== Proteins co-purifying with C-terminally PTP-tagged TelAP3 from Trypanosoma brucei bloodstream forms ==

TelAP3 (genes Tb927.9.3930/Tb927.9.4000) is a candidate telomere-associated protein of Trypanosoma brucei. Bloodstream-form cells expressing TelAP3 with a PTP tag at its C-terminus were lysed and the tagged protein was captured on IgG beads. The control was cells expressing the PTP tag alone, which helps filter out proteins that bind the tag.

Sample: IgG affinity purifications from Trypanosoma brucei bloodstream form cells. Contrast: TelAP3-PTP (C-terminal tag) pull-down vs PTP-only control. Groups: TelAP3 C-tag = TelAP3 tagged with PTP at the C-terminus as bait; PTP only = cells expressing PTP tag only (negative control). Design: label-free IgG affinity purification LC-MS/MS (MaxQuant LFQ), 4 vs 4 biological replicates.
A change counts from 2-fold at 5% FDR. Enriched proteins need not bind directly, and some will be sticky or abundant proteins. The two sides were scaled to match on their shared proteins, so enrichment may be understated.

Of 133 proteins tested, 5 were enriched.

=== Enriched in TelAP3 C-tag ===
- Tb927.10.12850 – ttaggg binding factor [11×, 4/4 agree, q=0.008]

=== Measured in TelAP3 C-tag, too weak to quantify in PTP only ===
- Tb927.9.4000 – unspecified product [4/4 replicates]
- Tb927.3.1560 – hypothetical protein, conserved [4/4 replicates]
- Tb927.11.5550 – DNA polymerase theta, putative [4/4 replicates]
- Tb927.6.4330 – hypothetical protein, conserved [4/4 replicates]

The TTAGGG repeat-binding factor TbTRF (Tb927.10.12850) is strongly enriched with the bait. TelAP2 (Tb927.6.4330) and the putative DNA polymerase theta PolIE (Tb927.11.5550) are detected only with tagged TelAP3, placing TelAP3 within the telomere protein network. The bait is listed under Tb927.9.4000 with an uninformative product name.